Title: VIT_12s0057g00630 – Chlorophyll a-b binding protein, chloroplastic in Vitis vinifera [A5ASG6]

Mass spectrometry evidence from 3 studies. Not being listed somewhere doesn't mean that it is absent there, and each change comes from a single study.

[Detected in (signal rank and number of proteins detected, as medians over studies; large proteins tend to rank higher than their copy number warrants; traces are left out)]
young leaf (Vitis vinifera with Grapevine red blotch virus): no. 22 of 2400 (1 study)
young leaf: no. 23 of 2400 (1 study)
leaf (Vitis vinifera with Grapevine red blotch virus): no. 46 of 3000 (1 study)
leaf: no. 53 of 2900 (1 study)
berry skin (Vitis vinifera with Vitis berlandieri with Vitis riparia): no. 59 of 1000 (1 study)
leaf petiole: no. 130 of 3900 (1 study)
leaf petiole (Vitis vinifera with Grapevine red blotch virus): no. 140 of 4000 (1 study)
berry mesocarp: no. 85 of 1400 (1 study)
berry skin: no. 150 of 1000 (1 study)
berry skin (Vitis vinifera with Vitis labrusca): no. 180 of 820 (1 study)

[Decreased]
berry mesocarp of Niagara Rosada grapevine | veraison vs pre-veraison | 2.9× (n=3)
berry mesocarp of Niagara Rosada grapevine | post-veraison vs pre-veraison | 11× (n=3)
berry mesocarp of Niagara Rosada grapevine | post-veraison vs veraison | 3.2× (n=3)